Acid-extracted histone fraction of mouse embryonic stem cells depending on degradable HDAC1 (1 to 147 of 1181)

Mouse embryonic stem cells had their endogenous Hdac1 and Hdac2 genes deleted with tamoxifen-inducible Cre and were kept alive by a transgenic HDAC1 fused to the FKBP12(F36V) degradation tag. These are the control cells, treated with solvent only. Cells were first lysed in NP-40 buffer, and the insoluble chromatin pellet was then extracted with sulfuric acid, which enriches histones and other basic chromatin proteins.

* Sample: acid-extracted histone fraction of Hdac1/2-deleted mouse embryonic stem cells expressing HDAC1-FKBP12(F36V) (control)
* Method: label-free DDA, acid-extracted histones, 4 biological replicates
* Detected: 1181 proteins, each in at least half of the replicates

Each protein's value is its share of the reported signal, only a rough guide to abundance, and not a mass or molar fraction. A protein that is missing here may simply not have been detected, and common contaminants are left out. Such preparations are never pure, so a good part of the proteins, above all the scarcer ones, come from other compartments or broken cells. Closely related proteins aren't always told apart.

* H4c1 – Histone H4 [P62806] — 13%, annotated in: nucleus and chromosome
* H2bc4/H2bc9/H2bc14 – Histone H2B type 1-C/E/G [Q6ZWY9] — 8.1%, annotated in: nucleus and chromosome
* Hist1h2ap/Hist1h2ao/Hist1h2an/… – Histone H2A type 1-P [C0HKE9] — 7.5%, annotated in: nucleus and chromosome
* H1-3 – Histone H1.3 [P43277] — 6.4%, annotated in: nucleus and chromosome
* H2az1/H2az2 – Histone H2A.Z [P0C0S6] — 3.5%, annotated in: nucleus and chromosome
* H1-5 – Histone H1.5 [P43276] — 3.1%, annotated in: nucleus and chromosome
* H3c2 – Histone H3.2 [P84228] — 2.7%, annotated in: nucleus and chromosome
* H1-1 – Histone H1.1 [P43275] — 2.6%, annotated in: nucleus and chromosome
* Actg1/Actb – Actin, cytoplasmic 2 [P63260] — 1.6%, annotated in: cytoplasm and cytoskeleton
* Npm1 – Nucleophosmin [Q61937] — 1.4%, annotated in: nucleus and nucleolus
* Fbl – rRNA 2'-O-methyltransferase fibrillarin [P35550] — 1.4%, annotated in: nucleus and nucleolus
* Hnrnpc – Heterogeneous nuclear ribonucleoproteins C1/C2 [Q9Z204] — 1.3%, annotated in: nucleus
* H1-4 – Histone H1.4 [P43274] — 1.3%, annotated in: nucleus and chromosome
* Eef1a1 – Elongation factor 1-alpha 1 [P10126] — 1.1%, annotated in: cytoplasm and nucleus
* Ncl – Nucleolin [P09405] — 1.1%, annotated in: nucleus and nucleolus
* Hist2h2aa1/H2ac20 – Histone H2A type 2-A [Q6GSS7] — 0.94%, annotated in: nucleus and chromosome
* Psip1 – PC4 and SFRS1-interacting protein [Q99JF8] — 0.93%, annotated in: nucleus
* H1-2 – Histone H1.2 [P15864] — 0.85%, annotated in: nucleus and chromosome
* Alyref – THO complex subunit 4 [O08583] — 0.81%, annotated in: nucleus and cytoplasm
* Sarnp – SAP domain-containing ribonucleoprotein [Q9D1J3] — 0.77%, annotated in: nucleus
* Kpnb1 – Importin subunit beta-1 [P70168] — 0.67%, annotated in: cytoplasm and nucleus
* Raly – RNA-binding protein Raly [Q64012] — 0.64%, annotated in: nucleus
* Snrpd1 – Small nuclear ribonucleoprotein Sm D1 [P62315] — 0.56%, annotated in: cytoplasm and cytosol
* Hmgb2 – High mobility group protein B2 [P30681] — 0.56%, annotated in: nucleus and chromosome
* Rps3 – Small ribosomal subunit protein uS3 [P62908] — 0.52%, annotated in: cytoplasm and nucleus
* Nup85 – Nuclear pore complex protein Nup85 [Q8R480] — 0.51%, detected in 3 of 4, annotated in: nucleus and nuclear pore complex
* Rpl7a – Large ribosomal subunit protein eL8 [P12970] — 0.51%, annotated in: cytoplasm
* Utf1 – Undifferentiated embryonic cell transcription factor 1 [Q6J1H4] — 0.5%, annotated in: nucleus
* Rpl23a – Large ribosomal subunit protein uL23 [P62751] — 0.5%, annotated in: cytoplasm and nucleus
* Banf1 – Barrier-to-autointegration factor [O54962] — 0.5%, annotated in: nucleus and chromosome
* Rpl13 – Large ribosomal subunit protein eL13 [P47963] — 0.48%, annotated in: cytoplasm
* Actn4 – Alpha-actinin-4 [P57780] — 0.46%, annotated in: nucleus and cytoplasm
* Rpl27 – Large ribosomal subunit protein eL27 [P61358] — 0.44%, annotated in: cytoplasm and cytosol
* Hmga1 – High mobility group protein HMG-I/HMG-Y [P17095] — 0.4%, annotated in: nucleus and chromosome
* Rsl1d1 – Ribosomal L1 domain-containing protein 1 [Q8BVY0] — 0.39%, annotated in: nucleus and nucleolus
* Chtop – Chromatin target of PRMT1 protein [Q9CY57] — 0.37%, annotated in: nucleus and nucleolus
* Rpl4 – Large ribosomal subunit protein uL4 [Q9D8E6] — 0.36%, annotated in: cytoplasm
* Rpl35 – Large ribosomal subunit protein uL29 [Q6ZWV7] — 0.36%, annotated in: cytoplasm
* Snrpa – U1 small nuclear ribonucleoprotein A [Q62189] — 0.35%, annotated in: nucleus
* Ptbp1 – Polypyrimidine tract-binding protein 1 [P17225] — 0.35%, annotated in: nucleus
* Rps19 – Small ribosomal subunit protein eS19 [Q9CZX8] — 0.34%, annotated in: cytoplasm and nucleus
* Rpl6 – Large ribosomal subunit protein eL6 [P47911] — 0.33%, annotated in: cytoplasm and cytosol
* Ebna1bp2 – Probable rRNA-processing protein EBP2 [Q9D903] — 0.33%, annotated in: nucleus and nucleolus
* Rps25 – Small ribosomal subunit protein eS25 [P62852] — 0.32%, annotated in: cytoplasm
* Rps6 – Small ribosomal subunit protein eS6 [P62754] — 0.31%, annotated in: cytoplasm and nucleus
* Pcbp2 – Poly(rC)-binding protein 2 [A0A2R8VHP9] — 0.31%
* Rps13 – Small ribosomal subunit protein uS15 [P62301] — 0.3%, annotated in: cytoplasm and nucleus
* Dek – Protein DEK [Q7TNV0] — 0.3%, annotated in: nucleus
* Rpl31 – Large ribosomal subunit protein eL31 [P62900] — 0.29%, annotated in: cytoplasm
* Hspa8 – Heat shock cognate 71 kDa protein [P63017] — 0.29%, annotated in: cytoplasm and melanosome
* Macroh2a1 – Core histone macro-H2A.1 [Q9QZQ8] — 0.28%, annotated in: nucleus and chromosome
* Cltc – Clathrin heavy chain 1 [Q68FD5] — 0.28%, annotated in: cytoplasmic vesicle membrane and membrane
* Rpl18 – Large ribosomal subunit protein eL18 [P35980] — 0.28%, annotated in: cytoplasm and cytosol
* G3bp1 – Ras GTPase-activating protein-binding protein 1 [P97855] — 0.27%, annotated in: cytoplasm and cytosol
* Rpl23 – Large ribosomal subunit protein uL14 [P62830] — 0.27%, annotated in: cytoplasm
* Mrto4 – mRNA turnover protein 4 homolog [Q9D0I8] — 0.26%, annotated in: nucleus and nucleolus
* Hsp90aa1 – Heat shock protein HSP 90-alpha [P07901] — 0.24%, annotated in: nucleus and cytoplasm
* H3-3a – Histone H3.3 [P84244] — 0.24%, annotated in: nucleus and chromosome
* Nolc1 – Nucleolar and coiled-body phosphoprotein 1 [E9Q5C9] — 0.23%, annotated in: nucleus and nucleolus
* Rpl7 – Large ribosomal subunit protein uL30 [P14148] — 0.22%, annotated in: cytoplasm
* Pabpc1 – Polyadenylate-binding protein 1 [P29341] — 0.21%, annotated in: cytoplasm and stress granule
* Cbx3 – Chromobox protein homolog 3 [P23198] — 0.2%, annotated in: nucleus
* Tpx2 – Targeting protein for Xklp2 [A2APB8] — 0.2%, annotated in: nucleus and cytoplasm
* Ybx1 – Y-box-binding protein 1 [P62960] — 0.2%, annotated in: cytoplasm and nucleus
* Rps15a – Small ribosomal subunit protein uS8 [P62245] — 0.19%, annotated in: cytoplasm and nucleus
* Mki67 – Proliferation marker protein Ki-67 [E9PVX6] — 0.19%, annotated in: chromosome and nucleus
* Rpl12 – Large ribosomal subunit protein uL11 [P35979] — 0.19%, annotated in: cytoplasm
* Igf2bp1 – Insulin-like growth factor 2 mRNA-binding protein 1 [O88477] — 0.19%, annotated in: nucleus and cytoplasm
* Ilf2 – Interleukin enhancer-binding factor 2 [Q9CXY6] — 0.19%, annotated in: nucleus and nucleolus
* Rps7 – Small ribosomal subunit protein eS7 [P62082] — 0.18%, annotated in: cytoplasm and cytoskeleton
* Calm3/Calm2/Calm1/… – Calmodulin-3 [P0DP28] — 0.18%, annotated in: cytoplasm and cytoskeleton
* Rplp2 – Large ribosomal subunit protein P2 [P99027] — 0.18%
* Snrpb/Snrpn – Small nuclear ribonucleoprotein-associated protein B [P27048] — 0.18%, annotated in: cytoplasm and cytosol
* Rpl14 – Large ribosomal subunit protein eL14 [Q9CR57] — 0.17%, annotated in: cytoplasm
* Erh – Enhancer of rudimentary homolog [P84089] — 0.17%, annotated in: nucleus
* Rpl21 – Large ribosomal subunit protein eL21 [O09167] — 0.17%, annotated in: cytoplasm and cytosol
* Ywhae – 14-3-3 protein epsilon [P62259] — 0.17%, annotated in: nucleus and cytoplasm
* Snu13 – NHP2-like protein 1 [Q9D0T1] — 0.17%, annotated in: nucleus and nucleolus
* Rps16 – Small ribosomal subunit protein uS9 [P14131] — 0.17%, annotated in: cytoplasm and nucleus
* Snrpd3 – Small nuclear ribonucleoprotein Sm D3 [P62320] — 0.16%, annotated in: cytoplasm and cytosol
* Rps4x – Small ribosomal subunit protein eS4 [P62702] — 0.16%, annotated in: cytoplasm and nucleus
* Rpf2 – Ribosome production factor 2 homolog [Q9JJ80] — 0.16%, annotated in: nucleus and nucleolus
* Hmgb1 – High mobility group protein B1 [P63158] — 0.16%, annotated in: nucleus and cytoplasm
* Rps18 – Small ribosomal subunit protein uS13 [P62270] — 0.16%, annotated in: cytoplasm
* Fau – Ubiquitin-like FUBI-ribosomal protein eS30 fusion protein [P62862] — 0.16%, annotated in: nucleus and cytoplasm
* Rps10 – Small ribosomal subunit protein eS10 [P63325] — 0.16%, annotated in: cytoplasm and nucleus
* Brix1 – Ribosome biogenesis protein BRX1 homolog [Q9DCA5] — 0.16%, annotated in: nucleus and nucleolus
* Ran – GTP-binding nuclear protein Ran [P62827] — 0.15%, annotated in: nucleus and cytoplasm
* Snrpd2 – Small nuclear ribonucleoprotein Sm D2 [P62317] — 0.15%, annotated in: cytoplasm and cytosol
* Acta1/Actc1/Actg2/… – Actin, alpha skeletal muscle [P68134] — 0.15%, annotated in: cytoplasm and cytoskeleton
* Hnrnpab – Heterogeneous nuclear ribonucleoprotein A/B [Q99020] — 0.15%, annotated in: nucleus and cytoplasm
* Snrpe – Small nuclear ribonucleoprotein E [P62305] — 0.15%, annotated in: cytoplasm and cytosol
* Mybbp1a – Myb-binding protein 1A [Q7TPV4] — 0.15%, annotated in: nucleus and nucleolus
* Rpl38 – Large ribosomal subunit protein eL38 [Q9JJI8] — 0.14%, annotated in: cytoplasm
* Hspa9 – Stress-70 protein, mitochondrial [P38647] — 0.14%, annotated in: mitochondrion and nucleus
* Rpl24 – Large ribosomal subunit protein eL24 [Q8BP67] — 0.14%, annotated in: cytoplasm
* Serbp1 – SERPINE1 mRNA-binding protein 1 [Q9CY58] — 0.14%, annotated in: cytoplasm and nucleus
* Fbll1 – RNA 2'-O-methyltransferase FBLL1 [Q80WS3] — 0.14%, annotated in: nucleus and nucleolus
* Rps20 – Small ribosomal subunit protein uS10 [P60867] — 0.14%, annotated in: cytoplasm
* Rcc1 – Regulator of chromosome condensation [Q8VE37] — 0.13%, annotated in: nucleus and chromosome
* Ppia – Peptidyl-prolyl cis-trans isomerase A [P17742] — 0.13%, annotated in: cytoplasm and secreted
* Uba52/Rps27a/Ubb/… – Ubiquitin-ribosomal protein eL40 fusion protein [P62984] — 0.13%, annotated in: cytoplasm and nucleus
* Gapdh – Glyceraldehyde-3-phosphate dehydrogenase [P16858] — 0.13%, annotated in: cytoplasm and cytosol
* Hmgn1 – Non-histone chromosomal protein HMG-14 [P18608] — 0.13%, annotated in: nucleus and cytoplasm
* Dpy30 – Protein dpy-30 homolog [Q99LT0] — 0.13%, annotated in: nucleus and Golgi
* Eno1 – Alpha-enolase [P17182] — 0.13%, annotated in: cytoplasm and cell membrane
* Rps2 – Small ribosomal subunit protein uS5 [P25444] — 0.12%, annotated in: cytoplasm and nucleus
* Sptan1 – Spectrin alpha chain, non-erythrocytic 1 [A3KGU5] — 0.12%
* Rpl22 – Large ribosomal subunit protein eL22 [P67984] — 0.12%, annotated in: cytoplasm
* Rpl17 – Large ribosomal subunit protein uL22 [Q9CPR4] — 0.12%, annotated in: cytoplasm
* Sod1 – Superoxide dismutase [Cu-Zn] [P08228] — 0.12%, annotated in: cytoplasm and nucleus
* Kpna2 – Importin subunit alpha-1 [P52293] — 0.12%, annotated in: cytoplasm and nucleus
* Ddx21 – Nucleolar RNA helicase 2 [Q9JIK5] — 0.12%, annotated in: nucleus and nucleolus
* Tmpo – Lamina-associated polypeptide 2, isoforms beta/delta/epsilon/gamma [Q61029] — 0.12%, annotated in: nucleus and chromosome
* Map3k19 – Mitogen-activated protein kinase kinase kinase 19 [E9Q3S4] — 0.12%
* Rps14 – Small ribosomal subunit protein uS11 [P62264] — 0.11%, annotated in: cytoplasm and nucleus
* Rpl8 – Large ribosomal subunit protein uL2 [P62918] — 0.11%, annotated in: cytoplasm
* Rpl36 – Large ribosomal subunit protein eL36 [P47964] — 0.11%, annotated in: cytoplasm and cytosol
* Nop16 – Nucleolar protein 16 [Q9CPT5] — 0.11%, annotated in: nucleus and nucleolus
* Rps26 – Small ribosomal subunit protein eS26 [P62855] — 0.1%, annotated in: cytoplasm and cytosol
* Prdx1 – Peroxiredoxin-1 [P35700] — 0.1%, annotated in: cytoplasm
* Hsp90ab1 – Heat shock protein HSP 90-beta [P11499] — 0.099%, annotated in: cytoplasm and melanosome
* Rps3a – Small ribosomal subunit protein eS1 [P97351] — 0.099%, annotated in: cytoplasm and nucleus
* G3bp2 – Ras GTPase-activating protein-binding protein 2 [P97379] — 0.097%, annotated in: cytoplasm and stress granule
* Rps12 – Small ribosomal subunit protein eS12 [P63323] — 0.097%, annotated in: nucleus and nucleolus
* Tubb5 – Tubulin beta-5 chain [P99024] — 0.097%, annotated in: cytoplasm and cytoskeleton
* Krr1 – KRR1 small subunit processome component homolog [Q8BGA5] — 0.097%, annotated in: nucleus and nucleolus
* Rps24 – Small ribosomal subunit protein eS24 [P62849] — 0.096%, annotated in: cytoplasm and nucleus
* RTRAF – RNA transcription, translation and transport factor protein [Q9CQE8] — 0.095%, annotated in: nucleus and cytoplasm
* Poldip3 – Polymerase delta-interacting protein 3 [Q8BG81] — 0.095%, annotated in: nucleus and cytoplasm
* Hnrnpk – Heterogeneous nuclear ribonucleoprotein K [P61979] — 0.095%, annotated in: cytoplasm and nucleus
* Cfl1 – Cofilin-1 [P18760] — 0.092%, annotated in: nucleus and cytoplasm
* Rps28 – Small ribosomal subunit protein eS28 [P62858] — 0.09%, annotated in: cytoplasm and cytosol
* Api5 – Apoptosis inhibitor 5 [O35841] — 0.089%, annotated in: nucleus and cytoplasm
* Tuba1b/Tuba1c/Tuba8 – Tubulin alpha-1B chain [P05213] — 0.086%, annotated in: cytoplasm and cytoskeleton
* Npm3 – Nucleoplasmin-3 [Q9CPP0] — 0.084%, annotated in: nucleus and nucleolus
* Nol7 – U3 small nucleolar RNA-associated protein NOL7 [Q9D7Z3] — 0.084%, annotated in: nucleus and nucleolus
* Nifk – MKI67 FHA domain-interacting nucleolar phosphoprotein [Q91VE6] — 0.083%, annotated in: nucleus and nucleolus
* Eif6 – Eukaryotic translation initiation factor 6 [O55135] — 0.083%, annotated in: cytoplasm and nucleus
* Snrpg – Small nuclear ribonucleoprotein G [P62309] — 0.083%, annotated in: cytoplasm and cytosol
* Hdgf – Hepatoma-derived growth factor [P51859] — 0.082%, annotated in: nucleus and cytoplasm
* Sf3a1 – Splicing factor 3A subunit 1 [Q8K4Z5] — 0.082%, annotated in: nucleus
* Khsrp – Far upstream element-binding protein 2 [Q3U0V1] — 0.082%, annotated in: nucleus and cytoplasm
* Pcna – Proliferating cell nuclear antigen [P17918] — 0.082%, annotated in: nucleus
* Pkm – Pyruvate kinase PKM [P52480] — 0.082%, annotated in: cytoplasm and nucleus
* Rrp1 – Ribosomal RNA processing protein 1 homolog A [P56183] — 0.079%, annotated in: nucleus and nucleolus
* Rps15 – Small ribosomal subunit protein uS19 [P62843] — 0.078%, annotated in: cytoplasm

Core and linker histones lead the list as expected for an acid extract, followed by other nuclear proteins such as nucleophosmin, fibrillarin, nucleolin, HMG proteins and many ribosomal proteins. The pluripotency-associated chromatin protein UTF1 is also among the abundant proteins, consistent with embryonic stem cells.